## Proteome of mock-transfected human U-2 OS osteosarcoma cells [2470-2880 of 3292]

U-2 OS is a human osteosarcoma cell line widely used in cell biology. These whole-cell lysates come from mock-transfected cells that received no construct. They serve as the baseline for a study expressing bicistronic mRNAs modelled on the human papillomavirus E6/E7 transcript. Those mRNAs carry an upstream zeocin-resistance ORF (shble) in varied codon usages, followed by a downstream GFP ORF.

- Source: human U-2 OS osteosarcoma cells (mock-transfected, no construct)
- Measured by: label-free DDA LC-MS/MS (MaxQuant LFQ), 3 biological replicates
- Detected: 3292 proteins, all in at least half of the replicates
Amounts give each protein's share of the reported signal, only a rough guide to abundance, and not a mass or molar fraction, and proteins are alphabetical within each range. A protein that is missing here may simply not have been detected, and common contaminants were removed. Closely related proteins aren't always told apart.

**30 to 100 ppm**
- AAK1 – AP2-associated protein kinase 1 [Q2M2I8]
- ACSL4 – Long-chain-fatty-acid--CoA ligase 4 [O60488]
- ADAM9 – Disintegrin and metalloproteinase domain-containing protein 9 [Q13443]
- ADNP – Activity-dependent neuroprotector homeobox protein [Q9H2P0]
- AFG3L2 – Mitochondrial inner membrane m-AAA protease component AFG3L2 [Q9Y4W6]
- AK3 – GTP:AMP phosphotransferase AK3, mitochondrial [Q9UIJ7]
- ALG1 – Chitobiosyldiphosphodolichol beta-mannosyltransferase [Q9BT22]
- ALG8 – Dolichyl pyrophosphate Glc1Man9GlcNAc2 alpha-1,3-glucosyltransferase [Q9BVK2]
- ALKBH5 – RNA demethylase ALKBH5 [Q6P6C2]
- ANAPC1 – Anaphase-promoting complex subunit 1 [Q9H1A4]
- ANKFY1 – Rabankyrin-5 [Q9P2R3]
- APIP – Methylthioribulose-1-phosphate dehydratase [Q96GX9]
- APPL1 – DCC-interacting protein 13-alpha [Q9UKG1]
- ARFGAP3 – ADP-ribosylation factor GTPase-activating protein 3 [Q9NP61]
- ARIH1 – E3 ubiquitin-protein ligase ARIH1 [Q9Y4X5]
- ARL2 – ADP-ribosylation factor-like protein 2 [P36404]
- ASCC3 – Activating signal cointegrator 1 complex subunit 3 [Q8N3C0]
- ASF1B – Histone chaperone ASF1B [Q9NVP2]
- ASMTL – Probable bifunctional dTTP/UTP pyrophosphatase/methyltransferase protein [O95671]
- ASS1 – Argininosuccinate synthase [P00966]
- ATAD3A – ATPase family AAA domain-containing protein 3A [Q9NVI7]
- ATG16L1 – Autophagy-related protein 16-1 [Q676U5]
- ATG7 – Ubiquitin-like modifier-activating enzyme ATG7 [O95352]
- ATP5F1D – ATP synthase F(1) complex subunit delta, mitochondrial [P30049]
- BDH2 – Dehydrogenase/reductase SDR family member 6 [Q9BUT1]
- BET1 – BET1 homolog [O15155]
- BICD2 – Protein bicaudal D homolog 2 [Q8TD16]
- BIRC6 – Dual E2 ubiquitin-conjugating enzyme/E3 ubiquitin-protein ligase BIRC6 [Q9NR09]
- BRD4/BRD3 – Bromodomain-containing protein 4 [O60885]
- C11orf54 – Ester hydrolase C11orf54 [Q9H0W9]
- C1GALT1C1 – C1GALT1-specific chaperone 1 [Q96EU7]
- CA2 – Carbonic anhydrase 2 [P00918]
- CAB39 – Calcium-binding protein 39 [Q9Y376]
- CANT1 – Soluble calcium-activated nucleotidase 1 [Q8WVQ1]
- CCNH – Cyclin-H [P51946]
- CCNK – Cyclin-K [O75909]
- CDC123 – Translation initiation factor eIF2 assembly protein [O75794]
- CDC27 – Cell division cycle protein 27 homolog [P30260]
- CDK11B/CDK11A – Cyclin-dependent kinase 11B [P21127]
- CDK6 – Cyclin-dependent kinase 6 [Q00534]
- CEP131 – Centrosomal protein of 131 kDa [Q9UPN4]
- CHAMP1 – Chromosome alignment-maintaining phosphoprotein 1 [Q96JM3]
- CHML – Rab proteins geranylgeranyltransferase component A 2 [P26374]
- CHP1 – Calcineurin B homologous protein 1 [Q99653]
- CNPY3 – Protein canopy homolog 3 [Q9BT09]
- COX15 – Heme A synthase COX15 [Q7KZN9]
- COX5A – Cytochrome c oxidase subunit 5A, mitochondrial [P20674]
- CPSF4 – Cleavage and polyadenylation specificity factor subunit 4 [O95639]
- CTTN – Src substrate cortactin [Q14247]
- CUL1 – Cullin-1 [Q13616]
- CXADR – Coxsackievirus and adenovirus receptor [P78310]
- DAB2 – Disabled homolog 2 [P98082]
- DCAF7 – DDB1- and CUL4-associated factor 7 [P61962]
- DCAF8L2 – DDB1- and CUL4-associated factor 8-like protein 2 [P0C7V8]
- DCK – Deoxycytidine kinase [P27707]
- DCTN6 – Dynactin subunit 6 [O00399]
- DCUN1D5 – DCN1-like protein 5 [Q9BTE7]
- DDX24 – ATP-dependent RNA helicase DDX24 [Q9GZR7]
- DDX27 – Probable ATP-dependent RNA helicase DDX27 [Q96GQ7]
- DHPS – Deoxyhypusine synthase [P49366]
- DIS3 – Exosome complex exonuclease RRP44 [Q9Y2L1]
- DNAAF10 – Dynein axonemal assembly factor 10 [Q96MX6]
- DPY19L1 – Protein C-mannosyl-transferase DPY19L1 [Q2PZI1]
- DRG2 – Developmentally-regulated GTP-binding protein 2 [P55039]
- ECD – Protein ecdysoneless homolog [O95905]
- ECHDC1 – Ethylmalonyl-CoA decarboxylase [Q9NTX5]
- EDIL3 – EGF-like repeat and discoidin I-like domain-containing protein 3 [O43854]
- EED – Polycomb protein EED [O75530]
- EP300 – Histone acetyltransferase p300 [Q09472]
- EPDR1 – Mammalian ependymin-related protein 1 [Q9UM22]
- EPS15 – Epidermal growth factor receptor substrate 15 [P42566]
- ERGIC3 – Endoplasmic reticulum-Golgi intermediate compartment protein 3 [Q9Y282]
- ERLEC1 – Endoplasmic reticulum lectin 1 [Q96DZ1]
- EXOC1 – Exocyst complex component 1 [Q9NV70]
- EXOC5 – Exocyst complex component 5 [O00471]
- EXOC7 – Exocyst complex component 7 [Q9UPT5]
- FAM91A1 – Protein FAM91A1 [Q658Y4]
- FASTKD2 – FAST kinase domain-containing protein 2, mitochondrial [Q9NYY8]
- FDFT1 – Squalene synthase [P37268]
- FKBP8 – Peptidyl-prolyl cis-trans isomerase FKBP8 [Q14318]
- FMR1 – Fragile X messenger ribonucleoprotein 1 [Q06787]
- FNDC3A – Fibronectin type-III domain-containing protein 3A [Q9Y2H6]
- FNTA – Protein farnesyltransferase/geranylgeranyltransferase type-1 subunit alpha [P49354]
- FOXK1 – Forkhead box protein K1 [P85037]
- FUT8 – Alpha-(1,6)-fucosyltransferase [Q9BYC5]
- GADD45GIP1 – Large ribosomal subunit protein mL64 [Q8TAE8]
- GALK1 – Galactokinase [P51570]
- GALNT16 – Polypeptide N-acetylgalactosaminyltransferase 16 [Q8N428]
- GCC2 – GRIP and coiled-coil domain-containing protein 2 [Q8IWJ2]
- GINS1 – DNA replication complex GINS protein PSF1 [Q14691]
- GMDS – GDP-mannose 4,6 dehydratase [O60547]
- GNA13 – Guanine nucleotide-binding protein subunit alpha-13 [Q14344]
- GNB1L – Guanine nucleotide-binding protein subunit beta-like protein 1 [Q9BYB4]
- GPT2 – Alanine aminotransferase 2 [Q8TD30]
- GPX1 – Glutathione peroxidase 1 [P07203]
- GSPT2 – Eukaryotic peptide chain release factor GTP-binding subunit ERF3B [Q8IYD1]
- GSTM4 – Glutathione S-transferase Mu 4 [Q03013]
- GTF3C5 – General transcription factor 3C polypeptide 5 [Q9Y5Q8]
- GTPBP1 – GTP-binding protein 1 [O00178]
- GTPBP4 – GTP-binding protein 4 [Q9BZE4]
- GUK1 – Guanylate kinase [Q16774]
- GXYLT1 – Glucoside xylosyltransferase 1 [Q4G148]
- HECTD1 – E3 ubiquitin-protein ligase HECTD1 [Q9ULT8]
- HERC1 – Probable E3 ubiquitin-protein ligase HERC1 [Q15751]
- HIKESHI – Protein Hikeshi [Q53FT3]
- HMOX2 – Heme oxygenase 2 [P30519]
- HTATSF1 – 17S U2 SnRNP complex component HTATSF1 [O43719]
- KCMF1 – E3 ubiquitin-protein ligase KCMF1 [Q9P0J7]
- KDM2A – Lysine-specific demethylase 2A [Q9Y2K7]
- L1CAM – Neural cell adhesion molecule L1 [P32004]
- LACTB2 – Endoribonuclease LACTB2 [Q53H82]
- LAMB1 – Laminin subunit beta-1 [P07942]
- LAMTOR1 – Ragulator complex protein LAMTOR1 [Q6IAA8]
- LAMTOR2 – Ragulator complex protein LAMTOR2 [Q9Y2Q5]
- LEO1 – RNA polymerase-associated protein LEO1 [Q8WVC0]
- LHPP – Phospholysine phosphohistidine inorganic pyrophosphate phosphatase [Q9H008]
- LZTFL1 – Leucine zipper transcription factor-like protein 1 [Q9NQ48]
- MAIP1 – m-AAA protease-interacting protein 1, mitochondrial [Q8WWC4]
- MCCC2 – Methylcrotonoyl-CoA carboxylase beta chain, mitochondrial [Q9HCC0]
- MED20 – Mediator of RNA polymerase II transcription subunit 20 [Q9H944]
- MGME1 – Mitochondrial genome maintenance exonuclease 1 [Q9BQP7]
- MICAL2 – [F-actin]-monooxygenase MICAL2 [O94851]
- MOCS2 – Molybdopterin synthase catalytic subunit [O96007]
- MRPL20 – Large ribosomal subunit protein bL20m [Q9BYC9]
- MRPL48 – Large ribosomal subunit protein mL48 [Q96GC5]
- MRPS2 – Small ribosomal subunit protein uS2m [Q9Y399]
- MRPS26 – Small ribosomal subunit protein mS26 [Q9BYN8]
- MRRF – Ribosome-recycling factor, mitochondrial [Q96E11]
- MTA3 – Metastasis-associated protein MTA3 [Q9BTC8]
- MTMR2 – Phosphatidylinositol-3,5-bisphosphate 3-phosphatase MTMR2 [Q13614]
- MTR – Methionine synthase [Q99707]
- MVK – Mevalonate kinase [Q03426]
- MYCBP – c-Myc-binding protein [Q99417]
- NCS1 – Neuronal calcium sensor 1 [P62166]
- NDUFA7 – NADH dehydrogenase [ubiquinone] 1 alpha subcomplex subunit 7 [O95182]
- NDUFB3 – NADH dehydrogenase [ubiquinone] 1 beta subcomplex subunit 3 [O43676]
- NEMF – Ribosome quality control complex subunit NEMF [O60524]
- NEU1 – Sialidase-1 [Q99519]
- NIFK – MKI67 FHA domain-interacting nucleolar phosphoprotein [Q9BYG3]
- NISCH – Nischarin [Q9Y2I1]
- NOP14 – Nucleolar protein 14 [P78316]
- NOP2 – 28S rRNA (cytosine(4447)-C(5))-methyltransferase [P46087]
- NR2C2AP – Nuclear receptor 2C2-associated protein [Q86WQ0]
- NSUN5 – 28S rRNA (cytosine-C(5))-methyltransferase [Q96P11]
- NT5DC1 – 5'-nucleotidase domain-containing protein 1 [Q5TFE4]
- NUP188 – Nucleoporin NUP188 [Q5SRE5]
- NXT1 – NTF2-related export protein 1 [Q9UKK6]
- OARD1 – ADP-ribose glycohydrolase OARD1 [Q9Y530]
- OSBPL8 – Oxysterol-binding protein-related protein 8 [Q9BZF1]
- OTUD6B – Deubiquitinase OTUD6B [Q8N6M0]
- OXSM – 3-oxoacyl-[acyl-carrier-protein] synthase, mitochondrial [Q9NWU1]
- PAK1IP1 – p21-activated protein kinase-interacting protein 1 [Q9NWT1]
- PBRM1 – Protein polybromo-1 [Q86U86]
- PDCD10 – Programmed cell death protein 10 [Q9BUL8]
- PDCD4 – Programmed cell death protein 4 [Q53EL6]
- PGAM5 – Serine/threonine-protein phosphatase PGAM5, mitochondrial [Q96HS1]
- PGLS – 6-phosphogluconolactonase [O95336]
- PGM2L1 – Glucose 1,6-bisphosphate synthase [Q6PCE3]
- PHF6 – PHD finger protein 6 [Q8IWS0]
- PI4K2A – Phosphatidylinositol 4-kinase type 2-alpha [Q9BTU6]
- PIGT – GPI-anchor transamidase component PIGT [Q969N2]
- PIP4K2C – Phosphatidylinositol 5-phosphate 4-kinase type-2 gamma [Q8TBX8]
- PIR – Pirin [O00625]
- PLBD2 – Putative phospholipase B-like 2 [Q8NHP8]
- PLS1 – Plastin-1 [Q14651]
- PNKP – Bifunctional polynucleotide phosphatase/kinase [Q96T60]
- POLA2 – DNA polymerase alpha subunit B [Q14181]
- POLR1B – DNA-directed RNA polymerase I subunit RPA2 [Q9H9Y6]
- POLR2L – DNA-directed RNA polymerases I, II, and III subunit RPABC5 [P62875]
- PPP1R13L – RelA-associated inhibitor [Q8WUF5]
- PPP1R14B – Protein phosphatase 1 regulatory subunit 14B [Q96C90]
- PRC1 – Protein regulator of cytokinesis 1 [O43663]
- PRMT3 – Protein arginine N-methyltransferase 3 [O60678]
- PRPF3 – U4/U6 small nuclear ribonucleoprotein Prp3 [O43395]
- PRPF38A – Pre-mRNA-splicing factor 38A [Q8NAV1]
- PSMB9 – Proteasome subunit beta type-9 [P28065]
- PTPN23 – Tyrosine-protein phosphatase non-receptor type 23 [Q9H3S7]
- PTPRF – Receptor-type tyrosine-protein phosphatase F [P10586]
- RAB32 – Ras-related protein Rab-32 [Q13637]
- RAB5B – Ras-related protein Rab-5B [P61020]
- RABEPK – Rab9 effector protein with kelch motifs [Q7Z6M1]
- RACGAP1 – Rac GTPase-activating protein 1 [Q9H0H5]
- RANBP3 – Ran-binding protein 3 [Q9H6Z4]
- RB1 – Retinoblastoma-associated protein [P06400]
- RBM10 – RNA-binding protein 10 [P98175]
- RNASEH2C – Ribonuclease H2 subunit C [Q8TDP1]
- ROCK1 – Rho-associated protein kinase 1 [Q13464]
- RP2 – Protein XRP2 [O75695]
- RPF2 – Ribosome production factor 2 homolog [Q9H7B2]
- RPS28 – Small ribosomal subunit protein eS28 [P62857]
- RRAGA – Ras-related GTP-binding protein A [Q7L523]
- RRP1 – Ribosomal RNA processing protein 1 homolog A [P56182]
- RTF1 – RNA polymerase-associated protein RTF1 homolog [Q92541]
- RUSF1 – RUS family member 1 [Q96GQ5]
- S100A16 – Protein S100-A16 [Q96FQ6]
- S100A2 – Protein S100-A2 [P29034]
- SAAL1 – Protein SAAL1 [Q96ER3]
- SARNP – SAP domain-containing ribonucleoprotein [P82979]
- SCPEP1 – Retinoid-inducible serine carboxypeptidase [Q9HB40]
- SDHC – Succinate dehydrogenase cytochrome b560 subunit, mitochondrial [Q99643]
- SEC63 – Translocation protein SEC63 homolog [Q9UGP8]
- SELENOF – Selenoprotein F [O60613]
- SETD3 – Actin-histidine N-methyltransferase [Q86TU7]
- SHMT1 – Serine hydroxymethyltransferase, cytosolic [P34896]
- SHOC2 – Leucine-rich repeat protein SHOC-2 [Q9UQ13]
- SKIC3 – Superkiller complex protein 3 [Q6PGP7]
- SLC1A4 – Neutral amino acid transporter A [P43007]
- SLC25A24 – Mitochondrial adenyl nucleotide antiporter SLC25A24 [Q6NUK1]
- SLC25A32 – Solute carrier family 25 member 32 [Q9H2D1]
- SMARCA1 – SWI/SNF-related matrix-associated actin-dependent regulator of chromatin subfamily A member 1 [P28370]
- SMG9 – Nonsense-mediated mRNA decay factor SMG9 [Q9H0W8]
- SNX27 – Sorting nexin-27 [Q96L92]
- SPC24 – Kinetochore protein Spc24 [Q8NBT2]
- SPTLC2 – Serine palmitoyltransferase 2 [O15270]
- SRPK2 – SRSF protein kinase 2 [P78362]
- SSU72 – RNA polymerase II subunit A C-terminal domain phosphatase SSU72 [Q9NP77]
- STAG1 – Cohesin subunit SA-1 [Q8WVM7]
- STARD9 – StAR-related lipid transfer protein 9 [Q9P2P6]
- STAU2 – Double-stranded RNA-binding protein Staufen homolog 2 [Q9NUL3]
- STK24 – Serine/threonine-protein kinase 24 [Q9Y6E0]
- STX7 – Syntaxin-7 [O15400]
- SUCLA2 – Succinate--CoA ligase [ADP-forming] subunit beta, mitochondrial [Q9P2R7]
- SUPV3L1 – ATP-dependent RNA helicase SUPV3L1, mitochondrial [Q8IYB8]
- SYAP1 – Synapse-associated protein 1 [Q96A49]
- TAOK1 – Serine/threonine-protein kinase TAO1 [Q7L7X3]
- TBC1D23 – TBC1 domain family member 23 [Q9NUY8]
- TEAD1/TEAD4 – Transcriptional enhancer factor TEF-1 [P28347]
- TFIP11 – Tuftelin-interacting protein 11 [Q9UBB9]
- THBS1 – Thrombospondin-1 [P07996]
- THOC7 – THO complex subunit 7 [Q6I9Y2]
- TLN2 – Talin-2 [Q9Y4G6]
- TM9SF1 – Transmembrane 9 superfamily member 1 [O15321]
- TMED3 – Transmembrane emp24 domain-containing protein 3 [Q9Y3Q3]
- TMEM65 – Transmembrane protein 65 [Q6PI78]
- TMTC3 – Protein O-mannosyl-transferase TMTC3 [Q6ZXV5]
- TMX4 – Thioredoxin-related transmembrane protein 4 [Q9H1E5]
- TNPO3 – Transportin-3 [Q9Y5L0]
- TOM1 – Target of Myb1 membrane trafficking protein [O60784]
- TOMM20 – Mitochondrial import receptor subunit TOM20 homolog [Q15388]
- TOR1A – Torsin-1A [O14656]
- TOR1B – Torsin-1B [O14657]
- TPD52 – Tumor protein D52 [P55327]
- TRAF6 – TNF receptor-associated factor 6 [Q9Y4K3]
- TRIOBP – TRIO and F-actin-binding protein [Q9H2D6]
- TSPAN6 – Tetraspanin-6 [O43657]
- TSPO – Translocator protein [P30536]
- UBL4A – Ubiquitin-like protein 4A [P11441]
- UBR5 – E3 ubiquitin-protein ligase UBR5 [O95071]
- UNC119B – Protein unc-119 homolog B [A6NIH7]
- UNC45A – Protein unc-45 homolog A [Q9H3U1]
- USP13 – Ubiquitin carboxyl-terminal hydrolase 13 [Q92995]
- USP22 – Ubiquitin carboxyl-terminal hydrolase 22 [Q9UPT9]
- VRK1 – Serine/threonine-protein kinase VRK1 [Q99986]
- WASHC5 – WASH complex subunit 5 [Q12768]
- WDR48 – WD repeat-containing protein 48 [Q8TAF3]
- WDR6 – tRNA (34-2'-O)-methyltransferase regulator WDR6 [Q9NNW5]
- WFS1 – Wolframin [O76024]
- XAB2 – Pre-mRNA-splicing factor SYF1 [Q9HCS7]
- YARS2 – Tyrosine--tRNA ligase, mitochondrial [Q9Y2Z4]
- YRDC – Threonylcarbamoyl-AMP synthase [Q86U90]
- YTHDF3 – YTH domain-containing family protein 3 [Q7Z739]
- ZMYM3 – Zinc finger MYM-type protein 3 [Q14202]
- ZNF512 – Zinc finger protein 512 [Q96ME7]
- ZNF598 – E3 ubiquitin-protein ligase ZNF598 [Q86UK7]
- ZPR1 – Zinc finger protein ZPR1 [O75312]
- ZWINT – Outer kinetochore KNL1 complex subunit ZWINT [O95229]

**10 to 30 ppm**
- AARS2 – Alanine--tRNA ligase, mitochondrial [Q5JTZ9]
- ABAT – 4-aminobutyrate aminotransferase, mitochondrial [P80404]
- ABHD12 – Lysophosphatidylserine lipase ABHD12 [Q8N2K0]
- ACP2 – Lysosomal acid phosphatase [P11117]
- ACY1 – Aminoacylase-1 [Q03154]
- AHCTF1 – Protein ELYS [Q8WYP5]
- AIDA – Axin interactor, dorsalization-associated protein [Q96BJ3]
- AKAP8L – A-kinase anchor protein 8-like [Q9ULX6]
- ALG9 – Alpha-1,2-mannosyltransferase ALG9 [Q9H6U8]
- ANAPC4 – Anaphase-promoting complex subunit 4 [Q9UJX5]
- ANAPC7 – Anaphase-promoting complex subunit 7 [Q9UJX3]
- APOOL – MICOS complex subunit MIC27 [Q6UXV4]
- ASL – Argininosuccinate lyase [P04424]
- ATG5 – Autophagy protein 5 [Q9H1Y0]
- BAZ1A – Bromodomain adjacent to zinc finger domain protein 1A [Q9NRL2]
- BCLAF1 – Bcl-2-associated transcription factor 1 [Q9NYF8]
- BCS1L – Mitochondrial chaperone BCS1 [Q9Y276]
- CADM3 – Cell adhesion molecule 3 [Q8N126]
- CASP6 – Caspase-6 [P55212]
- CASP7 – Caspase-7 [P55210]
- CD46 – Membrane cofactor protein [P15529]
- CDC23 – Cell division cycle protein 23 homolog [Q9UJX2]
- CDC73 – Parafibromin [Q6P1J9]
- CLTCL1 – Clathrin heavy chain 2 [P53675]
- CNN2 – Calponin-2 [Q99439]
- CNOT10 – CCR4-NOT transcription complex subunit 10 [Q9H9A5]
- COA6 – Cytochrome c oxidase assembly factor 6 homolog [Q5JTJ3]
- COL4A2 – Collagen alpha-2(IV) chain [P08572]
- COL6A2 – Collagen alpha-2(VI) chain [P12110]
- CPT2 – Carnitine O-palmitoyltransferase 2, mitochondrial [P23786]
- CRLF3 – Cytokine receptor-like factor 3 [Q8IUI8]
- CSDC2 – Cold shock domain-containing protein C2 [Q9Y534]
- CT45A2/CT45A9/CT45A8/… – Cancer/testis antigen family 45 member A2 [Q5DJT8]
- CTDP1 – RNA polymerase II subunit A C-terminal domain phosphatase [Q9Y5B0]
- CUTC – Copper homeostasis protein cutC homolog [Q9NTM9]
- CYBC1 – Cytochrome b-245 chaperone 1 [Q9BQA9]
- DCTN5 – Dynactin subunit 5 [Q9BTE1]
- DDRGK1 – DDRGK domain-containing protein 1 [Q96HY6]
- DHX30 – ATP-dependent RNA helicase DHX30 [Q7L2E3]
- DHX38 – Pre-mRNA-splicing factor ATP-dependent RNA helicase PRP16 [Q92620]
- DHX57 – Putative ATP-dependent RNA helicase DHX57 [Q6P158]
- DNAJC19 – Mitochondrial import inner membrane translocase subunit TIM14 [Q96DA6]
- DNAL1 – Dynein axonemal light chain 1 [Q4LDG9]
- DPH2 – 2-(3-amino-3-carboxypropyl)histidine synthase subunit 2 [Q9BQC3]
- DPP9 – Dipeptidyl peptidase 9 [Q86TI2]
- ENDOD1 – Endonuclease domain-containing 1 protein [O94919]
- FAM120A – Constitutive coactivator of PPAR-gamma-like protein 1 [Q9NZB2]
- FAM20B – Glycosaminoglycan xylosylkinase [O75063]
- FBXO30 – F-box only protein 30 [Q8TB52]
- FHOD1 – FH1/FH2 domain-containing protein 1 [Q9Y613]
- FNBP1L – Formin-binding protein 1-like [Q5T0N5]
- FNTB – Protein farnesyltransferase subunit beta [P49356]
- GCA – Grancalcin [P28676]
- GCLM – Glutamate--cysteine ligase regulatory subunit [P48507]
- GLRX – Glutaredoxin-1 [P35754]
- GTF3C1 – General transcription factor 3C polypeptide 1 [Q12789]
- GTF3C3 – General transcription factor 3C polypeptide 3 [Q9Y5Q9]
- HIF1AN – Hypoxia-inducible factor 1-alpha inhibitor [Q9NWT6]
- HMGCL – Hydroxymethylglutaryl-CoA lyase, mitochondrial [P35914]
- HS2ST1 – Heparan sulfate 2-O-sulfotransferase 1 [Q7LGA3]
- HSDL1 – Inactive hydroxysteroid dehydrogenase-like protein 1 [Q3SXM5]
- IAH1 – Isoamyl acetate-hydrolyzing esterase 1 homolog [Q2TAA2]
- IGF1R – Insulin-like growth factor 1 receptor [P08069]
- ILKAP – Integrin-linked kinase-associated serine/threonine phosphatase 2C [Q9H0C8]
- INF2 – Inverted formin-2 [Q27J81]
- INTS13 – Integrator complex subunit 13 [Q9NVM9]
- INTS14 – Integrator complex subunit 14 [Q96SY0]
- KIAA2013 – Uncharacterized protein KIAA2013 [Q8IYS2]
- LARP7 – La-related protein 7 [Q4G0J3]
- LIG3 – DNA ligase 3 [P49916]
- LMF2 – Lipase maturation factor 2 [Q9BU23]
- LONP1 – Lon protease homolog, mitochondrial [P36776]
- LRRC47 – Leucine-rich repeat-containing protein 47 [Q8N1G4]
- LRWD1 – Leucine-rich repeat and WD repeat-containing protein 1 [Q9UFC0]
- MACROD1 – ADP-ribose glycohydrolase MACROD1 [Q9BQ69]
- MAGEC1 – Melanoma-associated antigen C1 [O60732]
- MAK16 – Protein MAK16 homolog [Q9BXY0]
- MAP4K4/MINK1 – Mitogen-activated protein kinase kinase kinase kinase 4 [O95819]
- MED1 – Mediator of RNA polymerase II transcription subunit 1 [Q15648]
- MED17 – Mediator of RNA polymerase II transcription subunit 17 [Q9NVC6]
- METTL3 – N(6)-adenosine-methyltransferase catalytic subunit METTL3 [Q86U44]
- MIOS – GATOR2 complex protein MIOS [Q9NXC5]
- MPC2 – Mitochondrial pyruvate carrier 2 [O95563]
- MRPL11 – Large ribosomal subunit protein uL11m [Q9Y3B7]
- MRPL14 – Large ribosomal subunit protein uL14m [Q6P1L8]
- MRPL18 – Large ribosomal subunit protein uL18m [Q9H0U6]
- MRPL30 – Large ribosomal subunit protein uL30m [Q8TCC3]
- MRPL55 – Large ribosomal subunit protein mL55 [Q7Z7F7]
- MTA1 – Metastasis-associated protein MTA1 [Q13330]
- MTHFS – 5-formyltetrahydrofolate cyclo-ligase [P49914]
- NCBP2 – Nuclear cap-binding protein subunit 2 [P52298]
- NDUFB6 – NADH dehydrogenase [ubiquinone] 1 beta subcomplex subunit 6 [O95139]
- NDUFS5 – NADH dehydrogenase [ubiquinone] iron-sulfur protein 5 [O43920]
- NEXN – Nexilin [Q0ZGT2]
- NIP7 – 60S ribosome subunit biogenesis protein NIP7 homolog [Q9Y221]
- NMT2 – Glycylpeptide N-tetradecanoyltransferase 2 [O60551]
- NOP10 – H/ACA ribonucleoprotein complex subunit 3 [Q9NPE3]
- NTAQ1 – Protein N-terminal glutamine amidohydrolase [Q96HA8]
- NUP210 – Nuclear pore membrane glycoprotein 210 [Q8TEM1]
- NXN – Nucleoredoxin [Q6DKJ4]
- ODR4 – Protein odr-4 homolog [Q5SWX8]
- P3H4 – Endoplasmic reticulum protein SC65 [Q92791]
- PAAF1 – Proteasomal ATPase-associated factor 1 [Q9BRP4]
- PAK2 – Serine/threonine-protein kinase PAK 2 [Q13177]
- PARP2 – Poly [ADP-ribose] polymerase 2 [Q9UGN5]
- PARVG – Gamma-parvin [Q9HBI0]
- PHIP – PH-interacting protein [Q8WWQ0]
- POFUT2 – GDP-fucose protein O-fucosyltransferase 2 [Q9Y2G5]
- POLR3C – DNA-directed RNA polymerase III subunit RPC3 [Q9BUI4]
- PPCS – Phosphopantothenate--cysteine ligase [Q9HAB8]
- PPP2R1B – Serine/threonine-protein phosphatase 2A 65 kDa regulatory subunit A beta isoform [P30154]
- PRNP – Major prion protein [P04156]
- PTGFRN – Prostaglandin F2 receptor negative regulator [Q9P2B2]
- RBM15 – RNA-binding protein 15 [Q96T37]
- RCL1 – RNA 3'-terminal phosphate cyclase-like protein [Q9Y2P8]
- RHOT2 – Mitochondrial Rho GTPase 2 [Q8IXI1]
- RING1 – E3 ubiquitin-protein ligase RING1 [Q06587]
- RRP7A – Ribosomal RNA-processing protein 7 homolog A [Q9Y3A4]
- RUFY1 – RUN and FYVE domain-containing protein 1 [Q96T51]
- SDAD1 – Protein SDA1 homolog [Q9NVU7]
- SEC24B – Protein transport protein Sec24B [O95487]
- SETD7 – Histone-lysine N-methyltransferase SETD7 [Q8WTS6]
- SLC27A4 – Long-chain fatty acid transport protein 4 [Q6P1M0]
- SNX18 – Sorting nexin-18 [Q96RF0]
- SPAG5 – Sperm-associated antigen 5 [Q96R06]
- STK3 – Serine/threonine-protein kinase 3 [Q13188]
- THOC2 – THO complex subunit 2 [Q8NI27]
- THUMPD3 – tRNA (guanine(6)-N(2))-methyltransferase THUMP3 [Q9BV44]
- TIMM50 – Mitochondrial import inner membrane translocase subunit TIM50 [Q3ZCQ8]
- TKFC – Triokinase/FMN cyclase [Q3LXA3]
- TPRKB – EKC/KEOPS complex subunit TPRKB [Q9Y3C4]
- TRAF2 – TNF receptor-associated factor 2 [Q12933]
- TRAPPC3 – Trafficking protein particle complex subunit 3 [O43617]
- TRRAP – Transformation/transcription domain-associated protein [Q9Y4A5]
- UBE2N/UBE2NL – Ubiquitin-conjugating enzyme E2 N [P61088]
- UBFD1 – Ubiquitin domain-containing protein UBFD1 [O14562]
- UFL1 – E3 UFM1-protein ligase 1 [O94874]
- UNC13D – Protein unc-13 homolog D [Q70J99]
- UTP4 – U3 small nucleolar RNA-associated protein 4 homolog [Q969X6]
- VAT1L – Synaptic vesicle membrane protein VAT-1 homolog-like [Q9HCJ6]
- VPS13C – Intermembrane lipid transfer protein VPS13C [Q709C8]
- VRK2 – Serine/threonine-protein kinase VRK2 [Q86Y07]
- WDR11 – WD repeat-containing protein 11 [Q9BZH6]
- WDR36 – WD repeat-containing protein 36 [Q8NI36]
- WDR4 – tRNA (guanine-N(7)-)-methyltransferase non-catalytic subunit WDR4 [P57081]